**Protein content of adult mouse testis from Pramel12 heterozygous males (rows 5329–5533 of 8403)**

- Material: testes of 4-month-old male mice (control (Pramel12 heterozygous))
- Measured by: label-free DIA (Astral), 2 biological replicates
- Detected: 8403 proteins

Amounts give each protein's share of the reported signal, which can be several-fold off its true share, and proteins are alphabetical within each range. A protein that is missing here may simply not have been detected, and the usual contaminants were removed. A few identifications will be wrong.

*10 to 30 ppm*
Gene,Accession,Name
Aars2,Q14CH7,"Alanine--tRNA ligase, mitochondrial"
Abca17,E9PX95,ATP-binding cassette sub-family A member 17
Abcb7,Q61102,"Iron-sulfur clusters transporter ABCB7, mitochondrial"
Adam9,Q61072,Disintegrin and metalloproteinase domain-containing protein 9
Adat2,Q6P6J0,tRNA-specific adenosine deaminase 2
Ago1,Q8CJG1,Protein argonaute-1
Agtrap,Q9WVK0,Type-1 angiotensin II receptor-associated protein
Akt1,P31750,RAC-alpha serine/threonine-protein kinase
Alkbh3,Q8K1E6,Alpha-ketoglutarate-dependent dioxygenase alkB homolog 3
Amer2,Q8CCJ4,APC membrane recruitment protein 2
Ankrd40,Q5SUE8,Ankyrin repeat domain-containing protein 40
Aox3,G3X982,Aldehyde oxidase 3
App,P12023,Amyloid-beta precursor protein
Arfrp1,Q8BXL7,ADP-ribosylation factor-related protein 1
Arhgap5,P97393,Rho GTPase-activating protein 5
Arid3a,Q62431,AT-rich interactive domain-containing protein 3A
Atg12,Q9CQY1,Ubiquitin-like protein ATG12
Atrip,Q8BMG1,ATR-interacting protein
B9d1,Q9R1S0,B9 domain-containing protein 1
Bccip,Q9CWI3,BRCA2 and CDKN1A-interacting protein
Camsap3,Q80VC9,Calmodulin-regulated spectrin-associated protein 3
Capn7,Q9R1S8,Calpain-7
Catip,B9EKE5,Ciliogenesis-associated TTC17-interacting protein
CB076_MOUSE,Q9CRW3,UPF0538 protein C2orf76 homolog
Cbfb,Q08024,Core-binding factor subunit beta
Ccdc51,Q3URS9,Mitochondrial potassium channel
Ccdc81,Q9D5W4,Coiled-coil domain-containing protein 81
Cdc123,Q8CII2,Translation initiation factor eIF2 assembly protein
Cdk9,Q99J95,Cyclin-dependent kinase 9
Cdkl3,Q8BLF2,Cyclin-dependent kinase-like 3
Cenpe,Q6RT24,Centromere-associated protein E
Cfap157,Q0VFX2,Cilia- and flagella-associated protein 157
Cfap44,E9Q5M6,Cilia- and flagella-associated protein 44
CH074_MOUSE,Q80ZQ3,Uncharacterized protein C8orf74 homolog
Ciao2b,Q9D187,Cytosolic iron-sulfur assembly component 2B
Cimip1,Q9DA42,Ciliary microtubule inner protein 1
Cldn3,Q9Z0G9,Claudin-3
Clec16a,Q80U30,Protein CLEC16A
Coa7,Q921H9,Cytochrome c oxidase assembly factor 7
CS012_MOUSE,Q8WUR0,Protein C19orf12 homolog
D3Ertd751e,Q8BGN2,UPF0462 protein C4orf33 homolog
Dalrd3,Q6PJN8,DALR anticodon-binding domain-containing protein 3
Dcun1d4,Q8CCA0,DCN1-like protein 4
Dcxr,Q91X52,L-xylulose reductase
Diaph1,O08808,Protein diaphanous homolog 1
Dis3l,Q8C0S1,DIS3-like exonuclease 1
Dnaaf11,O88978,Dynein axonemal assembly factor 11
Dock9,Q8BIK4,Dedicator of cytokinesis protein 9
Dop1a,Q8BL99,Protein DOP1A
Dpf2,Q61103,Zinc finger protein ubi-d4
Dph5,Q9CWQ0,Diphthine methyl ester synthase
Dusp21,Q9D9D8,Dual specificity phosphatase 21
Echdc2,Q3TLP5,"Enoyl-CoA hydratase domain-containing protein 2, mitochondrial"
Elf2,Q9JHC9,ETS-related transcription factor Elf-2
Endog,O08600,"Endonuclease G, mitochondrial"
Ep400,Q8CHI8,E1A-binding protein p400
Erbin,Q80TH2,Erbin
Exoc6,Q8R313,Exocyst complex component 6
Exosc6,Q8BTW3,Exosome complex component MTR3
Fbln1,Q08879,Fibulin-1
Fitm2,P59266,Acyl-coenzyme A diphosphatase FITM2
Fndc3a,Q8BX90,Fibronectin type-III domain-containing protein 3A
Gab2,Q9Z1S8,GRB2-associated-binding protein 2
Garin2,D3YV92,Golgi-associated RAB2 interactor protein 2
Gatd1,Q8BFQ8,Glutamine amidotransferase-like class 1 domain-containing protein 1
Gfm2,Q8R2Q4,"Ribosome-releasing factor 2, mitochondrial"
Gfod2,Q9CYH5,Glucose-fructose oxidoreductase domain-containing protein 2
Ggact,Q923B0,Gamma-glutamylaminecyclotransferase
Ggt7,Q99JP7,Glutathione hydrolase 7
Gins1,Q9CZ15,DNA replication complex GINS protein PSF1
Gpkow,Q56A08,G-patch domain and KOW motifs-containing protein
Gtf3c2,Q8BL74,General transcription factor 3C polypeptide 2
Gtf3c5,Q8R2T8,General transcription factor 3C polypeptide 5
H2-Q10,P01898,"H-2 class I histocompatibility antigen, Q10 alpha chain"
Hdhd3,Q9CYW4,Haloacid dehalogenase-like hydrolase domain-containing protein 3
Heatr6,Q6P1G0,HEAT repeat-containing protein 6
Hfe,P70387,Hereditary hemochromatosis protein homolog
Hif1an,Q8BLR9,Hypoxia-inducible factor 1-alpha inhibitor
Hlcs,Q920N2,Biotin--protein ligase
Hspbap1,Q8BK58,HSPB1-associated protein 1
Icam1,P13597,Intercellular adhesion molecule 1
Igsf11,P0C673,Immunoglobulin superfamily member 11
Inpp4a,Q9EPW0,Inositol polyphosphate-4-phosphatase type I A
Ints4,Q8CIM8,Integrator complex subunit 4
Irf3,P70671,Interferon regulatory factor 3
Itga6,Q61739,Integrin alpha-6
Itgb2,P11835,Integrin beta-2
Itih3,Q61704,Inter-alpha-trypsin inhibitor heavy chain H3
Kiaa0319l,Q8K135,Dyslexia-associated protein KIAA0319-like protein
Kif1b,Q60575,Kinesin-like protein KIF1B
Kif23,E9Q5G3,Kinesin-like protein KIF23
Kxd1,Q80XH1,KxDL motif-containing protein 1
L3hypdh,Q9CXA2,Trans-L-3-hydroxyproline dehydratase
Lactb2,Q99KR3,Endoribonuclease LACTB2
Lama4,P97927,Laminin subunit alpha-4
Lims2,Q91XD2,LIM and senescent cell antigen-like-containing domain protein 2
Lipa,Q9Z0M5,Lysosomal acid lipase/cholesteryl ester hydrolase
Lmbrd1,Q8K0B2,Lysosomal cobalamin transport escort protein LMBD1
Lmcd1,Q8VEE1,LIM and cysteine-rich domains protein 1
Lmln,Q8BMN4,Leishmanolysin-like peptidase
Lmntd2,Q0VET5,Lamin tail domain-containing protein 2
Lpar3,Q9EQ31,Lysophosphatidic acid receptor 3
Lrp8,Q924X6,Low-density lipoprotein receptor-related protein 8
Lrrc27,Q80YS5,Leucine-rich repeat-containing protein 27
Map2k3,O09110,Dual specificity mitogen-activated protein kinase kinase 3
Micu2,Q8CD10,"Calcium uptake protein 2, mitochondrial"
Mrpl40,Q9Z2Q5,Large ribosomal subunit protein mL40
Mrpl43,Q99N89,Large ribosomal subunit protein mL43
Mrpl49,Q9CQ40,Large ribosomal subunit protein mL49
Mrpl50,Q8VDT9,Large ribosomal subunit protein mL50
Mrpl53,Q9D1H8,Large ribosomal subunit protein mL53
Mrps11,Q9DCA2,Small ribosomal subunit protein uS11m
Mrps15,Q9DC71,Small ribosomal subunit protein uS15m
Mrps23,Q8VE22,Small ribosomal subunit protein mS23
Mthfr,Q9WU20,Methylenetetrahydrofolate reductase (NADPH)
Mtres1,Q9CQF4,Mitochondrial transcription rescue factor 1
Mtrf1l,Q8BJU9,"Peptide chain release factor 1-like, mitochondrial"
Mup17,B5X0G2,Major urinary protein 17
Myo9b,Q9QY06,Unconventional myosin-IXb
Nars2,Q8BGV0,Asparaginyl-tRNA synthetase
Nbn,Q9R207,Nibrin
Ncdn,Q9Z0E0,Neurochondrin
Ncor1,Q60974,Nuclear receptor corepressor 1
Ndufaf7,Q9CWG8,"Protein arginine methyltransferase NDUFAF7, mitochondrial"
Nfil3,O08750,Nuclear factor interleukin-3-regulated protein
Nfkbia,Q9Z1E3,NF-kappa-B inhibitor alpha
Nfyb,P63139,Nuclear transcription factor Y subunit beta
Nhlrc3,Q8CCH2,NHL repeat-containing protein 3
Nkapl,Q5SZT7,NKAP-like protein
Nmnat3,Q99JR6,Nicotinamide/nicotinic acid mononucleotide adenylyltransferase 3
Osbpl10,S4R1M9,Oxysterol-binding protein-related protein 10
Otud3,B1AZ99,OTU domain-containing protein 3
Pakap,O54931,PALM2-AKAP2 fusion protein
Papss1,Q60967,Bifunctional 3'-phosphoadenosine 5'-phosphosulfate synthase 1
Pecr,Q99MZ7,Peroxisomal trans-2-enoyl-CoA reductase
Pgm5,Q8BZF8,Phosphoglucomutase-like protein 5
Phf1,Q9Z1B8,PHD finger protein 1
Phkb,Q7TSH2,Phosphorylase b kinase regulatory subunit beta
Plod3,Q9R0E1,Multifunctional procollagen lysine hydroxylase and glycosyltransferase LH3
Plpp6,Q9D4F2,Polyisoprenoid diphosphate/phosphate phosphohydrolase PLPP6
Pm20d1,Q8C165,N-fatty-acyl-amino acid synthase/hydrolase PM20D1
Poc1a,Q8JZX3,POC1 centriolar protein homolog A
Polr1f,Q78WZ7,DNA-directed RNA polymerase I subunit RPA43
Polr3e,Q9CZT4,DNA-directed RNA polymerase III subunit RPC5
Ppil2,Q9D787,RING-type E3 ubiquitin-protein ligase PPIL2
Prss44,Q402U7,Serine protease 44
Psmb10,O35955,Proteasome subunit beta type-10
Ptrh1,Q8BW00,Probable peptidyl-tRNA hydrolase
Pttg1,Q9CQJ7,Securin
Pxmp2,P42925,Peroxisomal membrane protein 2
Rbbp5,Q8BX09,Retinoblastoma-binding protein 5
Rel,P15307,Proto-oncogene c-Rel
Rere,Q80TZ9,Arginine-glutamic acid dipeptide repeats protein
Rmc1,Q8VC42,Regulator of MON1-CCZ1 complex
Rnf138,Q9CQE0,E3 ubiquitin-protein ligase RNF138
Rsph14,Q9D3W1,Radial spoke head 14 homolog
Rsrc1,Q9DBU6,Serine/Arginine-related protein 53
Scamp3,O35609,Secretory carrier-associated membrane protein 3
Sco2,Q8VCL2,"Protein SCO2 homolog, mitochondrial"
Secisbp2,Q3U1C4,Selenocysteine insertion sequence-binding protein 2
Senp6,Q6P7W0,Sentrin-specific protease 6
Sesn2,P58043,Sestrin-2
Setdb1,O88974,Histone-lysine N-methyltransferase SETDB1
Sfswap,Q3USH5,"Splicing factor, suppressor of white-apricot homolog"
Sft2d1,Q5SSN7,Vesicle transport protein SFT2A
Sin3b,Q62141,Paired amphipathic helix protein Sin3b
Six6os1,Q9CTN5,Protein SIX6OS1
Slc27a2,O35488,Long-chain fatty acid transport protein 2
Slc4a7,Q8BTY2,Sodium bicarbonate cotransporter 3
Smim24,Q0VG18,Small integral membrane protein 24
Snip1,Q8BIZ6,Smad nuclear-interacting protein 1
Snx4,Q91YJ2,Sorting nexin-4
Spata46,Q4FZF2,Spermatogenesis-associated protein 46
Spats1,A2RRY8,Spermatogenesis-associated serine-rich protein 1
Srcin1,Q9QWI6,SRC kinase signaling inhibitor 1
Sult1a1,P52840,Sulfotransferase 1A1
Swt1,Q9DBQ9,Transcriptional protein SWT1
Syce1l,Q5D525,Synaptonemal complex central element protein 1-like
Tdp2,Q9JJX7,Tyrosyl-DNA phosphodiesterase 2
Ten1,Q9D7K2,CST complex subunit TEN1
Tex10,Q3URQ0,Testis-expressed protein 10
Tia1,P52912,Cytotoxic granule associated RNA binding protein TIA1
Tinf2,Q9QXG9,TERF1-interacting nuclear factor 2
Tmem129,Q8K304,E3 ubiquitin-protein ligase TM129
Tmem168,Q91VX9,Transmembrane protein 168
Tonsl,Q6NZL6,Tonsoku-like protein
Tor1b,Q9ER41,Torsin-1B
Tradd,Q3U0V2,Tumor necrosis factor receptor type 1-associated DEATH domain protein
Tusc2,Q9WVF8,Tumor suppressor candidate 2
Tvp23b,Q9D8T4,Golgi apparatus membrane protein TVP23 homolog B
Txnrd2,Q9JLT4,"Thioredoxin reductase 2, mitochondrial"
Tyro3,P55144,Tyrosine-protein kinase receptor TYRO3
Tysnd1,Q9DBA6,Peroxisomal leader peptide-processing protease
Tyw5,A2RSX7,tRNA wybutosine-synthesizing protein 5
Unc45a,Q99KD5,Protein unc-45 homolog A
Vnn1,Q9Z0K8,Pantetheinase
Wac,Q924H7,WW domain-containing adapter protein with coiled-coil
Washc5,Q8C2E7,WASH complex subunit 5
Wdr3,Q8BHB4,WD repeat-containing protein 3
Wdr91,Q7TMQ7,WD repeat-containing protein 91
Wdr93,Q402B2,WD repeat-containing protein 93
Xlr5c,Q9JJR2,X-linked lymphocyte-regulated protein 5C
Ythdf1,P59326,YTH domain-containing family protein 1
Zdhhc21,Q9D270,Palmitoyltransferase ZDHHC21
Zfyve21,Q8VCM3,Zinc finger FYVE domain-containing protein 21